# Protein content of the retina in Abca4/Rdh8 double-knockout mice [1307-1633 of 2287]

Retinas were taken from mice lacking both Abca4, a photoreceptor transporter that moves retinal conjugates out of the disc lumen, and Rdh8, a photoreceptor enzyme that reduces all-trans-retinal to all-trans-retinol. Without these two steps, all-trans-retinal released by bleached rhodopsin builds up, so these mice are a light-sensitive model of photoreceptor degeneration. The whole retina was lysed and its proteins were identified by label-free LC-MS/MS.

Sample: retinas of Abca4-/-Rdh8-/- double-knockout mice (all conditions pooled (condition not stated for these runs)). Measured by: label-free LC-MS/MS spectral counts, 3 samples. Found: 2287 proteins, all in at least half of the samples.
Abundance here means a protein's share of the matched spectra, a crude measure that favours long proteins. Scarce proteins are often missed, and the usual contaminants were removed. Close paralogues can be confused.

rank	symbol	accession	amount (%)	found in
1307	Slc6a1	P31648	0.021	3/3
1308	Ndufc2	Q9CQ54	0.021	3/3
1309	Rdh11	Q9QYF1	0.021	3/3
1310	Acadsb	Q9DBL1	0.021	3/3
1311	Dhdh	Q9DBB8	0.021	3/3
1312	Dnajc7	Q9QYI3	0.021	3/3
1313	Acy1	Q99JW2	0.021	3/3
1314	Gtf2f2	Q8R0A0	0.021	3/3
1315	Thoc6	Q5U4D9	0.021	3/3
1316	Mettl3	Q8C3P7	0.021	3/3
1317	Ate1	Q9Z2A5	0.021	3/3
1318	Cox6b1	P56391	0.021	3/3
1319	Mogs	Q80UM7	0.021	3/3
1320	Trappc3	O55013	0.021	3/3
1321	Hsd17b10	O08756	0.021	3/3
1322	Arfgap1	Q9EPJ9	0.021	3/3
1323	Snap47	Q8R570	0.021	3/3
1324	Cend1	Q9JKC6	0.021	3/3
1325	Dpm1	O70152	0.021	3/3
1326	Srm	Q64674	0.021	3/3
1327	Znf326	O88291	0.021	3/3
1328	Txn2	P97493	0.021	3/3
1329	Cyb5a	P56395	0.021	3/3
1330	Atp2b3	Q0VF55	0.021	3/3
1331	M6pr	P24668	0.021	3/3
1332	Paip1	Q8VE62	0.021	3/3
1333	Afdn	Q9QZQ1	0.021	3/3
1334	Lactb	Q9EP89	0.021	3/3
1335	Uqcrh	P99028	0.021	3/3
1336	Erp29	P57759	0.021	3/3
1337	Manf	Q9CXI5	0.021	3/3
1338	Dnajb2	Q9QYI5	0.021	3/3
1339	Terf2ip	Q91VL8	0.021	3/3
1340	Galk1	Q9R0N0	0.021	3/3
1341	Prkar2b	P31324	0.021	3/3
1342	Micos13	Q8R404	0.021	3/3
1343	Cdc42bpb	Q7TT50	0.021	3/3
1344	Ykt6	Q9CQW1	0.021	3/3
1345	Dtd1	Q9DD18	0.021	3/3
1346	Atp5mg	Q9CPQ8	0.021	3/3
1347	Uck1	P52623	0.021	3/3
1348	H1-1	P43275	0.021	3/3
1349	Usp10	P52479	0.021	3/3
1350	Pccb	Q99MN9	0.021	3/3
1351	Psmd4	O35226	0.021	3/3
1352	Aqp1	Q02013	0.021	3/3
1353	Kpna3	O35344	0.021	3/3
1354	Rad23b	P54728	0.021	3/3
1355	Rae1	Q8C570	0.019	3/3
1356	Prpf40a	Q9R1C7	0.019	3/3
1357	Pdcd5	P56812	0.019	3/3
1358	Cherp	Q8CGZ0	0.019	3/3
1359	Mpp1	P70290	0.019	3/3
1360	Rpl13	P47963	0.019	3/3
1361	Fam162a	Q9D6U8	0.019	3/3
1362	Cetn2	Q9R1K9	0.019	3/3
1363	Tmx2	Q9D710	0.019	3/3
1364	Htra2	Q9JIY5	0.019	3/3
1365	Cul4b	A2A432	0.019	3/3
1366	Slc7a5	Q9Z127	0.019	3/3
1367	Dctn3	Q9Z0Y1	0.019	3/3
1368	Gpx1	P11352	0.019	3/3
1369	Ctnnd1	P30999	0.019	3/3
1370	Acyp1	P56376	0.019	3/3
1371	Ubxn1	Q922Y1	0.019	3/3
1372	Nipsnap1	O55125	0.019	3/3
1373	Atp6v1f	Q9D1K2	0.019	3/3
1374	Grpel1	Q99LP6	0.019	3/3
1375	Nefh	P19246	0.019	3/3
1376	Sbds	P70122	0.019	3/3
1377	Vat1	Q62465	0.019	3/3
1378	Ppp1r9b	Q6R891	0.019	3/3
1379	Hook1	Q8BIL5	0.019	3/3
1380	Crnkl1	P63154	0.019	3/3
1381	Lhpp	Q9D7I5	0.019	3/3
1382	Anxa4	P97429	0.019	3/3
1383	Ehd4	Q9EQP2	0.019	3/3
1384	Wbp2	P97765	0.019	3/3
1385	Mapda	Q80SY6	0.019	3/3
1386	Bphl	Q8R164	0.019	3/3
1387	Cnpy2	Q9QXT0	0.019	3/3
1388	Rabggta	Q9JHK4	0.019	3/3
1389	Nmral1	Q8K2T1	0.019	3/3
1390	Vma22	Q8VE99	0.019	3/3
1391	Dnajb11	Q99KV1	0.019	3/3
1392	Taf15	Q8BQ46	0.019	3/3
1393	Nme3	Q9WV85	0.019	3/3
1394	Apip	Q9WVQ5	0.019	3/3
1395	Sh3bgrl2	Q8BG73	0.019	3/3
1396	Negr1	Q80Z24	0.019	3/3
1397	Tpt1	P63028	0.019	3/3
1398	Idi1	P58044	0.019	3/3
1399	Atp5mk	Q78IK2	0.019	3/3
1400	Atp5me	Q06185	0.019	3/3
1401	Cd81	P35762	0.019	3/3
1402	Atp6v1g1	Q9CR51	0.019	3/3
1403	Cox7a2	P48771	0.019	3/3
1404	Ccdc51	Q3URS9	0.019	3/3
1405	Ptms	Q9D0J8	0.019	3/3
1406	Gale	Q8R059	0.019	3/3
1407	Rpl7	P14148	0.019	3/3
1408	Nbea	Q9EPN1	0.019	3/3
1409	Usp39	Q3TIX9	0.019	3/3
1410	Cntfr	O88507	0.019	3/3
1411	Tmx3	Q8BXZ1	0.019	3/3
1412	Acsf2	Q8VCW8	0.019	3/3
1413	Pip4k2c	Q91XU3	0.019	3/3
1414	Rbm15	Q0VBL3	0.019	3/3
1415	Cnrip1	Q5M8N0	0.019	3/3
1416	Stx7	O70439	0.019	3/3
1417	Sdr39u1	Q5M8N4	0.019	3/3
1418	Slc6a9	P28571	0.019	3/3
1419	Mtnd1	P03888	0.019	3/3
1420	Spag7	Q7TNE3	0.019	3/3
1421	Ctbp1	O88712	0.019	3/3
1422	Prpf38b	Q80SY5	0.019	3/3
1423	Mtdh	Q80WJ7	0.019	3/3
1424	Psmb7	P70195	0.019	3/3
1425	Thoc2	B1AZI6	0.018	3/3
1426	Acbd3	Q8BMP6	0.018	3/3
1427	Kyat1	Q8BTY1	0.017	3/3
1428	Oard1	Q8R5F3	0.017	3/3
1429	Snx27	Q3UHD6	0.017	3/3
1430	Emc1	Q8C7X2	0.017	3/3
1431	Cpne3	Q8BT60	0.017	3/3
1432	Tpd52l2	Q9CYZ2	0.017	3/3
1433	Man2c1	Q91W89	0.017	3/3
1434	Clptm1	Q8VBZ3	0.017	3/3
1435	Pdxdc1	Q99K01	0.017	3/3
1436	Slc7a8	Q9QXW9	0.017	3/3
1437	Ppp1r11	Q8K1L5	0.017	3/3
1438	Ddi2	A2ADY9	0.017	3/3
1439	Nucb2	P81117	0.017	3/3
1440	Plaa	P27612	0.017	3/3
1441	Rab28	Q99KL7	0.017	3/3
1442	Gad1	P48318	0.017	3/3
1443	Ctnnd2	O35927	0.017	3/3
1444	Rnf14	Q9JI90	0.017	3/3
1445	Ndufb5	Q9CQH3	0.017	3/3
1446	Fip1l1	Q9D824	0.017	3/3
1447	Cpe	Q00493	0.017	3/3
1448	Amer2	Q8CCJ4	0.017	3/3
1449	Ensa	P60840	0.017	3/3
1450	Nup62	Q63850	0.017	3/3
1451	Bag5	Q8CI32	0.017	3/3
1452	Macrod1	Q922B1	0.017	3/3
1453	Snx5	Q9D8U8	0.017	3/3
1454	Tm9sf3	Q9ET30	0.017	3/3
1455	Gns	Q8BFR4	0.017	3/3
1456	Sgtb	Q8VD33	0.017	3/3
1457	Engase	Q8BX80	0.017	3/3
1458	Hsbp1	Q9CQZ1	0.017	3/3
1459	Srp14	P16254	0.017	3/3
1460	Fabp3	P11404	0.017	3/3
1461	Elob	P62869	0.017	3/3
1462	Fbxo22	Q78JE5	0.017	3/3
1463	Kdm3b	Q6ZPY7	0.017	3/3
1464	Ufl1	Q8CCJ3	0.017	3/3
1465	Fam3c	Q91VU0	0.017	3/3
1466	Isoc1	Q91V64	0.017	3/3
1467	Eif3j1	Q3UGC7	0.017	3/3
1468	Apoe	P08226	0.017	3/3
1469	Ggt7	Q99JP7	0.017	3/3
1470	Mesd	Q9ERE7	0.017	3/3
1471	Capns1	O88456	0.017	3/3
1472	Prkra	Q9WTX2	0.017	3/3
1473	Plekhb1	Q9QYE9	0.017	3/3
1474	Cdipt	Q8VDP6	0.017	3/3
1475	Asns	Q61024	0.017	3/3
1476	Arpc3	Q9JM76	0.017	3/3
1477	Strn4	P58404	0.017	3/3
1478	QNG1	G3X8U3	0.017	3/3
1479	Gng7	Q61016	0.017	3/3
1480	Trap1	Q9CQN1	0.017	3/3
1481	Ppfia2	Q8BSS9	0.017	3/3
1482	Rala	P63321	0.017	3/3
1483	Ube2o	Q6ZPJ3	0.017	3/3
1484	Eml3	Q8VC03	0.017	3/3
1485	Ndufa2	Q9CQ75	0.017	3/3
1486	Ubap2l	Q80X50	0.017	3/3
1487	Txn	P10639	0.017	3/3
1488	Sri	Q6P069	0.017	3/3
1489	Pnkp	Q9JLV6	0.017	3/3
1490	Ces1c	P23953	0.017	3/3
1491	Cacna2d1	O08532	0.017	2/3
1492	Pcca	Q91ZA3	0.016	2/3
1493	Timm8a1	Q9WVA2	0.016	3/3
1494	Sf3b5	Q923D4	0.016	3/3
1495	Nif3l1	Q9EQ80	0.016	3/3
1496	Osbp	Q3B7Z2	0.016	3/3
1497	Sympk	Q80X82	0.016	3/3
1498	Wdr17	E9Q271	0.016	3/3
1499	Exog	Q8C163	0.016	3/3
1500	Pds5a	Q6A026	0.016	3/3
1501	Cox6c	Q9CPQ1	0.016	3/3
1502	Stx16	Q8BVI5	0.016	3/3
1503	Cstb	Q62426	0.016	3/3
1504	Galk2	Q68FH4	0.016	3/3
1505	Map1s	Q8C052	0.016	3/3
1506	Golga2	Q921M4	0.016	3/3
1507	Opa3	Q505D7	0.016	3/3
1508	Dhrs4	Q99LB2	0.016	3/3
1509	Nup155	Q99P88	0.016	3/3
1510	Pdcl	Q9DBX2	0.016	3/3
1511	Coasy	Q9DBL7	0.016	3/3
1512	Chchd2	Q9D1L0	0.016	3/3
1513	Vta1	Q9CR26	0.016	3/3
1514	Eif2b5	Q8CHW4	0.016	3/3
1515	Scly	Q9JLI6	0.016	3/3
1516	Kctd12	Q6WVG3	0.016	3/3
1517	Phax	Q9JJT9	0.016	3/3
1518	Nfs1	Q9Z1J3	0.016	3/3
1519	Pcyox1	Q9CQF9	0.016	3/3
1520	Tln1	P26039	0.016	3/3
1521	Ubr4	A2AN08	0.016	2/3
1522	Atp6ap2	Q9CYN9	0.016	3/3
1523	Cdhr1	Q8VHP6	0.016	3/3
1524	Atrx	Q61687	0.016	3/3
1525	Abhd12	Q99LR1	0.016	3/3
1526	Ubxn6	Q99PL6	0.016	3/3
1527	Atad3a	Q925I1	0.016	3/3
1528	Emc2	Q9CRD2	0.016	3/3
1529	Rab3gap1	Q80UJ7	0.016	3/3
1530	Slc27a1	Q60714	0.016	3/3
1531	Xrcc6	P23475	0.016	3/3
1532	Rbm12	Q8R4X3	0.016	3/3
1533	Rps21	Q9CQR2	0.016	3/3
1534	Wdr48	Q8BH57	0.016	3/3
1535	Map2k4	P47809	0.016	3/3
1536	Naga	Q9QWR8	0.016	3/3
1537	Ptgr2	Q8VDQ1	0.016	3/3
1538	Pon1	P52430	0.016	3/3
1539	Gpr37	Q9QY42	0.016	3/3
1540	Scfd1	Q8BRF7	0.016	3/3
1541	Prnp	P04925	0.016	3/3
1542	Eif3g	Q9Z1D1	0.016	3/3
1543	Rabggtb	P53612	0.016	3/3
1544	Pitpnc1	Q8K4R4	0.016	3/3
1545	Nhlrc2	Q8BZW8	0.016	3/3
1546	Sp4	Q62445	0.016	3/3
1547	Gngt2	Q61017	0.016	3/3
1548	Hpf1	Q8CFE2	0.016	3/3
1549	Arxes1	C0HK79	0.016	3/3
1550	Decr1	Q9CQ62	0.016	3/3
1551	Mpdu1	Q9R0Q9	0.016	3/3
1552	Dffa	O54786	0.016	3/3
1553	Atg7	Q9D906	0.016	3/3
1554	Mxra7	Q9CZH7	0.016	3/3
1555	Tomm34	Q9CYG7	0.016	3/3
1556	Stx12	Q9ER00	0.016	3/3
1557	Cutc	Q9D8X1	0.016	3/3
1558	Fam136a	Q9CR98	0.016	3/3
1559	Hdac6	Q9Z2V5	0.016	3/3
1560	Stx6	Q9JKK1	0.016	3/3
1561	Cap2	Q9CYT6	0.016	3/3
1562	Mtx1	P47802	0.016	3/3
1563	Kifbp	Q6ZPU9	0.016	3/3
1564	Crot	Q9DC50	0.016	3/3
1565	Dip2b	Q3UH60	0.016	3/3
1566	Rock2	P70336	0.016	3/3
1567	Nt5c3a	Q9D020	0.016	3/3
1568	Eml2	Q7TNG5	0.016	3/3
1569	Ndufs6	P52503	0.016	3/3
1570	Sltm	Q8CH25	0.014	3/3
1571	Fryl	F8VQ05	0.014	3/3
1572	Nasp	Q99MD9	0.014	3/3
1573	Cnpy3	Q9DAU1	0.014	3/3
1574	Fga	E9PV24	0.014	3/3
1575	Usp47	Q8BY87	0.014	3/3
1576	Gtf2e1	Q9D0D5	0.014	3/3
1577	Pmm1	O35621	0.014	3/3
1578	Edc4	Q3UJB9	0.014	3/3
1579	Tsfm	Q9CZR8	0.014	3/3
1580	Aamdc	Q8R0P4	0.014	3/3
1581	H1-5	P43276	0.014	3/3
1582	Nfu1	Q9QZ23	0.014	3/3
1583	Naa25	Q8BWZ3	0.014	3/3
1584	Nipsnap3b	Q9CQE1	0.014	3/3
1585	Arl2bp	Q9D385	0.014	3/3
1586	Q8VE95	Q8VE95	0.014	3/3
1587	Timm50	Q9D880	0.014	3/3
1588	Arl6ip5	Q8R5J9	0.014	3/3
1589	Gss	P51855	0.014	3/3
1590	Nt5c	Q9JM14	0.014	3/3
1591	Ccdc126	Q8BIS8	0.014	3/3
1592	Nid1	P10493	0.014	3/3
1593	Lypla1	P97823	0.014	3/3
1594	Trmt5	Q9D0C4	0.014	3/3
1595	Echdc1	Q9D9V3	0.014	3/3
1596	Prp4k	Q61136	0.014	3/3
1597	Ttc8	Q8VD72	0.014	3/3
1598	Acot13	Q9CQR4	0.014	3/3
1599	Trappc4	Q9ES56	0.014	3/3
1600	Nudt5	Q9JKX6	0.014	3/3
1601	Dkk3	Q9QUN9	0.014	3/3
1602	Map2k2	Q63932	0.014	3/3
1603	Rbm3	O89086	0.014	3/3
1604	Sat2	Q6P8J2	0.014	3/3
1605	Eci2	Q9WUR2	0.014	3/3
1606	Crip2	Q9DCT8	0.014	3/3
1607	Ark2n	Q8BH50	0.014	3/3
1608	Armc6	Q8BNU0	0.014	3/3
1609	Rnf113a2	Q9D7A3	0.014	3/3
1610	Tor1aip1	Q921T2	0.014	3/3
1611	Aldh1a7	O35945	0.014	3/3
1612	Polr2c	P97760	0.014	3/3
1613	Prodh	Q9WU79	0.014	3/3
1614	Tsr2	Q8C8T8	0.014	3/3
1615	Arpc5l	Q9D898	0.014	3/3
1616	Ethe1	Q9DCM0	0.014	3/3
1617	Serpina1e	Q00898	0.014	3/3
1618	Ilkap	Q8R0F6	0.014	3/3
1619	Nhp2	Q9CRB2	0.014	3/3
1620	Spag9	Q58A65	0.014	3/3
1621	Cd2bp2	Q9CWK3	0.014	3/3
1622	Dnmt1	P13864	0.014	3/3
1623	Mapk3	Q63844	0.014	3/3
1624	Cox4i2	Q91W29	0.014	3/3
1625	Aqp4	P55088	0.014	3/3
1626	Timm13	P62075	0.014	3/3
1627	Clpp	O88696	0.014	3/3
1628	Ccdc177	Q3UHB8	0.014	3/3
1629	Gsn	P13020	0.014	3/3
1630	Aldh3a1	P47739	0.014	3/3
1631	Scgb2b2	Q6UGQ3	0.014	3/3
1632	Gng12	Q9DAS9	0.014	3/3
1633	Slc25a35	Q5SWT3	0.014	3/3